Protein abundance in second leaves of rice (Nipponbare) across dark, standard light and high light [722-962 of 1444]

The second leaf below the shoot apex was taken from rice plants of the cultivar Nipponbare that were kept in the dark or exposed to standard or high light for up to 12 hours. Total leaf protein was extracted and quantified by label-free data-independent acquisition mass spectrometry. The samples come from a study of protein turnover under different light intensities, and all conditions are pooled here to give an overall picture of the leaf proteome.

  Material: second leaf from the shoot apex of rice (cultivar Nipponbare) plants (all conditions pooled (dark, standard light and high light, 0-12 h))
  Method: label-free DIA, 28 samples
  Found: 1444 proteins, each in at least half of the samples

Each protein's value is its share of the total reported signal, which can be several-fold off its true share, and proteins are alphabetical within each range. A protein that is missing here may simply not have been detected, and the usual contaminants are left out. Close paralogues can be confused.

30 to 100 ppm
4-coumarate--CoA ligase 4 (4CL4); ABC transporter B family member 25 (ABCB25); ABC transporter G family member 48 (ABCG48); Calcium-transporting ATPase 5, plasma membrane-type (ACA5); Acyl-CoA-binding domain-containing protein 6 (ACBP6); Acetyl-CoA carboxylase 1 (ACC1); Actin-depolymerizing factor 3 (ADF3); Protein argonaute 1A (AGO1A); Protein argonaute 4B (AGO4B); Acetolactate synthase 1, chloroplastic (ALS1); Probable L-ascorbate peroxidase 7, chloroplastic (APX7); Acireductone dioxygenase 4 (ARD4).
Arginase 1, mitochondrial (ARG1); Anthranilate synthase alpha subunit 2, chloroplastic (ASA2); Acyl transferase 7 (AT7); Probable sodium/metabolite cotransporter BASS2, chloroplastic (BASS2); Probable sodium/metabolite cotransporter BASS4, chloroplastic (BASS4); Beta-glucosidase 19 (BGLU19); Beta-glucosidase 5 (BGLU5); Beta-glucosidase 8 (BGLU8); Proton pump-interactor BIP131 (BIP131); BURP domain-containing protein 3 (BURP3); Probable histone-arginine methyltransferase CARM1 (CARM1); Calcineurin B-like protein 3 (CBL3).
Calcium-binding protein CBP (CBP); Copper chaperone for superoxide dismutase, chloroplastic (CCS); Chalcone synthase 1 (CHS1); Chitinase 6 (Cht6); Chitin-inducible gibberellin-responsive protein 2 (CIGR2); Beta-fructofuranosidase, insoluble isoenzyme 1 (CIN1); Lipoxygenase 7, chloroplastic (CM-LOX1); Probable calcium-binding protein CML24 (CML24); Probable calcium-binding protein CML27 (CML27); Coatomer subunit epsilon-1 (COPE1); Copper transporter 5.1 (COPT5.1); Coatomer subunit zeta-1 (COPZ1).
Calcium-dependent protein kinase 1 (CPK1); Calcium-dependent protein kinase 20 (CPK20); NADPH--cytochrome P450 reductase 2 (CPR2); Allene oxide synthase 1, chloroplastic (CYP74A1); Phospho-2-dehydro-3-deoxyheptonate aldolase 2, chloroplastic (DAHPS2); DNA damage-binding protein 1 (DBB1); DnaJ protein ERDJ3B (ERDJ3B); Protein EARLY STARVATION 1, chloroplastic (ESV1); Electron transfer flavoprotein subunit beta, mitochondrial (ETFB); Oxaloacetate tautomerase FAHD2, mitochondrial (FAHD2); Flowering time control protein FCA (FCA); FT-interacting protein 7 (FTIP7).
ATP-dependent zinc metalloprotease FTSH 5, mitochondrial (FTSH5); ATP-dependent zinc metalloprotease FTSH 9, chloroplastic/mitochondrial (FTSH9); Glutamate dehydrogenase 2, mitochondrial (GDH2); Germin-like protein 1-1 (GER4); Germin-like protein 3-7 (GER7); Protein translation factor SUI1 homolog (GOS2); Probable glutathione S-transferase GSTF1 (GSTF1); Histone H2B.3 (H2B.3/H2B.4/H2B.10); Homogentisate 1,2-dioxygenase (HGO); ERAD-associated E3 ubiquitin-protein ligase component HRD3 (HRD3); 24.1 kDa heat shock protein, mitochondrial (HSP24.1); Hexokinase-3 (HXK3).
Methylthioribose-1-phosphate isomerase (IDI2); IAA-amino acid hydrolase ILR1-like 1 (ILL1); Plant intracellular Ras-group-related LRR protein 4 (IRL4); Plant intracellular Ras-group-related LRR protein 5 (IRL5); Inositol-tetrakisphosphate 1-kinase 6 (ITPK6); Laccase-7 (LAC7); FH protein interacting protein FIP1, putative, expressed (LOC_Os03g08860); Os03g0213100 protein (LOC_Os03g11440); HEAT repeat family protein, expressed (LOC_Os03g12300); Purple acid phosphatase (LOC_Os03g13540); SH3 domain containing protein, expressed (LOC_Os03g15900); Heat shock cognate 70 kDa protein, putative, expressed (LOC_Os03g16920).
HAD-superfamily subfamily IIA hydrolase, TIGR01456, CECR5 containing protein, expressed (LOC_Os03g17590); non-specific serine/threonine protein kinase (LOC_Os03g21540); ATP-dependent Clp protease proteolytic subunit (LOC_Os03g22430); NAD dependent epimerase/dehydratase family protein, expressed (LOC_Os03g23980); Co-chaperone protein p23 (LOC_Os03g26460); Os03g0569900 protein (LOC_Os03g37270); CBS domain containing protein, expressed (LOC_Os03g39640); Peptidyl-prolyl cis-trans isomerase E, putative, expressed (LOC_Os03g40310); Chloroplast outer membrane translocon subunit, putative, expressed (LOC_Os03g50010); HEAT repeat family protein, expressed (LOC_Os03g51140); Calcium load-activated calcium channel (LOC_Os03g51160); SNF2 family N-terminal domain, putative (LOC_Os03g51230).
Emp24/gp25L/p24 family protein, expressed (LOC_Os03g53310); Os03g0760600 protein (LOC_Os03g55270); Pentatricopeptide, putative, expressed (LOC_Os03g60910); Galactokinase, putative, expressed (LOC_Os03g61710); Os03g0856400 protein (LOC_Os03g63940); Os03g0860900 protein (LOC_Os03g64300); Os10g0151800 protein (LOC_Os10g06130); Mevalonate kinase (LOC_Os10g18220); Splicing factor 3B subunit 4 (LOC_Os10g31900); DNA ligase (LOC_Os10g34750); Os10g0520600 protein (LOC_Os10g37630); Expressed protein (LOC_Os10g37840).
Transcriptional regulator, putative, expressed (LOC_Os10g40780); Heterogeneous nuclear ribonucleoprotein, putative, expressed (LOC_Os11g03890); BZIP-like protein (LOC_Os11g06170); Expressed protein (LOC_Os11g06760); Os11g0176100 protein (LOC_Os11g07490); Nitrogen fixation protein, putative, expressed (LOC_Os11g07916); RNA recognition motif family protein, expressed (LOC_Os11g14430); Carboxypeptidase (LOC_Os11g24510); Expressed protein (LOC_Os11g24570); Os11g0445300 protein (LOC_Os11g25860); Expressed protein (LOC_Os11g26190); Ubiquitin-like 1-activating enzyme E1A (LOC_Os11g30410).
ABC transporter family protein, expressed (LOC_Os11g39020); Os11g0610700 protein (LOC_Os11g39650); Os12g0165000 protein (LOC_Os12g06810); Nucleoporin autopeptidase (LOC_Os12g06890); CBS domain-containing protein, putative, expressed (LOC_Os12g07190); Endopeptidase Clp (LOC_Os12g10590); Os12g0407500 protein (LOC_Os12g21890); Os12g0641500 protein (LOC_Os12g44390); Probable cytokinin riboside 5'-monophosphate phosphoribohydrolase LOGL7 (LOGL7); LysM domain-containing GPI-anchored protein LYP6 (LYP6); Mitogen-activated protein kinase 6 (MPK6); Sugar transport protein MST4 (MST4).
Methylthioribose kinase 1 (MTK1); Membrane-anchored ubiquitin-fold protein 3 (MUB3); 9-cis-epoxycarotenoid dioxygenase NCED1, chloroplastic (NCED1); Sodium/calcium exchanger NCL1 (NCL1); Bifunctional nitrilase/nitrile hydratase NIT4 (NIT4); Chlorophyll(ide) b reductase NOL, chloroplastic (NOL); Outer envelope pore protein 21, chloroplastic (OEP21); Thioredoxin H4-1 (Os01g0168200); DEAD-box ATP-dependent RNA helicase 20 (Os01g0197200); Putative L-cysteine desulfhydrase 1 (Os01g0290100); Probable V-type proton ATPase subunit d (Os01g0587000); Glutamate synthase 1 [NADH], chloroplastic (Os01g0681900).
Probable phytol kinase 2, chloroplastic (Os01g0832000); Protein BUD31 homolog 1 (Os01g0857700); DEAD-box ATP-dependent RNA helicase 30 (Os01g0911100); Putative coatomer subunit beta'-3 (Os02g0209000); Ubiquitin-like modifier-activating enzyme 5 (Os02g0506500); RNA pseudouridine synthase 7 (Os02g0512300); NAP1-related protein 2 (Os02g0576700); Proliferating cell nuclear antigen (Os02g0805200); CASP-like protein 4B2 (Os03g0298300); Probable nucleoredoxin 1-2 (Os03g0405900); Pyruvate dehydrogenase E1 component subunit beta-4, chloroplastic (Os03g0645100); Phytanoyl-CoA dioxygenase 1 (Os03g0708100).
Coatomer subunit alpha-1 (Os03g0711400); Coatomer subunit alpha-2 (Os03g0711500); Glucose-6-phosphate isomerase, cytosolic A (Os03g0776000); Thioredoxin M2, chloroplastic (Os04g0530600); Probable ascorbate-specific transmembrane electron transporter 2 (Os04g0533500); Thioredoxin-like protein CXXS1 (Os04g0629500); Probable protein phosphatase 2C 45 (Os04g0659500); Zinc finger CCCH domain-containing protein 31 (Os04g0665700); Probable carboxylesterase Os04g0669500 (Os04g0669500); Anamorsin homolog 1 (Os04g0674400); Anamorsin homolog 2 (Os04g0682050); Thioredoxin H4-2 (Os05g0169000).
DNA replication licensing factor MCM6 (Os05g0235800); Germin-like protein 5-1 (Os05g0277500); GTPase ERA-like, chloroplastic (Os05g0567300); Superoxide dismutase [Fe] 2, chloroplastic (Os06g0143000); Coatomer subunit beta'-1 (Os06g0143900); Translation factor GUF1 homolog, mitochondrial (Os06g0144800); Thioredoxin-like protein Clot (Os06g0320000); Probable methionine--tRNA ligase (Os06g0508700); Probable GDP-L-fucose synthase 1 (Os06g0652400); Phosphopantetheine adenylyltransferase 1 (Os07g0179400); Acidic leucine-rich nuclear phosphoprotein 32-related protein 1 (Os07g0607800); GDT1-like protein 5 (Os08g0433100).
Probable protein phosphatase 2C 66 (Os08g0500300); Auxin transport protein BIG (Os09g0247700); Ribulose-phosphate 3-epimerase, cytoplasmic isoform (Os09g0505700); Pantothenate kinase 2 (Os09g0533100); Probable protein phosphatase 2C 70 (Os09g0558000); Probable aldehyde oxidase 1 (Os10g0138100); Ubiquitin-fold modifier-conjugating enzyme 1 (Os10g0205200); DEAD-box ATP-dependent RNA helicase 12 (Os10g0503700); Zinc finger CCCH domain-containing protein 66 (Os12g0405100); Putative leucine aminopeptidase 1 (Os12g0434400); Homeobox protein knotted-1-like 13 (OSH45); Pantoate--beta-alanine ligase (PANC).
Protein disulfide isomerase-like 5-2 (PDIL5-2); Probable pyruvate, phosphate dikinase regulatory protein, chloroplastic (PDRP1); Peroxisomal membrane protein 11-3 (PEX11-3); Serine/threonine-protein phosphatase PP2A-2 catalytic subunit (PP2A2); Serine/threonine-protein phosphatase PP2A-3 catalytic subunit (PP2A3); Phosphoenolpyruvate/phosphate translocator 1, chloroplastic (PPT1); Peroxidase 1 (PRX74); Phosphatidylserine decarboxylase proenzyme 2 (PSD2); U-box domain-containing protein 24 (PUB24); Dihydroorotate dehydrogenase (quinone), mitochondrial (PYRD); Quinolinate synthase, chloroplastic (QS); RNA-binding protein 208 (RBP-208).
Cysteine synthase (RCS3); Galactinol--sucrose galactosyltransferase (RFS); RNA; Dolichyl-diphosphooligosaccharide--protein glycosyltransferase subunit 2 (RPN2); DNA-directed RNA polymerase subunit beta' (rpoC1); Serine/threonine-protein kinase SAPK4 (SAPK4); Serine/threonine-protein kinase SAPK5 (SAPK5); Probable serine acetyltransferase 5 (SAT5); 1,4-alpha-glucan-branching enzyme, chloroplastic/amyloplastic (SBE1); Succinate dehydrogenase subunit 7, mitochondrial (SDH7); Exocyst complex component 5 (SEC10); SEC1 family transport protein SLY1 (SLY1).
Sphingosine-1-phosphate lyase (SPL); Solanesyl-diphosphate synthase 2, chloroplastic (SPS2); Probable solanesyl-diphosphate synthase 3, chloroplastic (SPS3); Soluble starch synthase 1, chloroplastic/amyloplastic (SS1); Stearoyl-[acyl-carrier-protein] 9-desaturase 2, chloroplastic (SSI2); FACT complex subunit SSRP1-A (SSRP1-A); Sucrose synthase 4 (SUS4); Sucrose synthase 5 (SUS5); Sucrose synthase 6 (SUS6); 26S proteasome regulatory subunit 4 homolog (TBP2); Transcription factor TGA2.2 (TGA2.2); Mitochondrial import inner membrane translocase subunit Tim9 (TIM9).
Protein TPR3 (TPR3); Trafficking protein particle complex II-specific subunit 130 homolog (TRS130); Tubulin beta-3 chain (TUBB3); Ureidoglycolate hydrolase (UAH); Probable inactive UDP-arabinopyranose mutase 2 (UAM2); Uridine 5'-monophosphate synthase (UMPS1); Probable uridine nucleosidase 1 (URH1); Mitochondrial outer membrane protein porin 6 (VDAC6); Villin-2 (VLN2); Villin-5 (VLN5); GDSL esterase/lipase WDL1 (WDL1).

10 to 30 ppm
Beta-glucosidase 31 (BGLU31); Potassium transporter 7 (HAK7); Histone deacetylase 1 (HDAC1); SAP domain containing protein, expressed (LOC_Os10g32540); Expressed protein (LOC_Os11g47320); Purple acid phosphatase (LOC_Os12g44020); Probable phytol kinase 1, chloroplastic (Os04g0670700); Glutamate synthase 2 [NADH], chloroplastic (Os05g0555600); Pentatricopeptide repeat-containing protein CRP1 homolog, chloroplastic (Os07g0548300).
Probable 6-phosphogluconolactonase 3, chloroplastic (Os08g0547100); Zinc finger CCCH domain-containing protein 63 (Os11g0472000); Serine/threonine protein kinase OSK1 (OSK1); Dolichyl-diphosphooligosaccharide--protein glycosyltransferase subunit STT3A (STT3A); Transcription initiation factor IIB (TFIIB).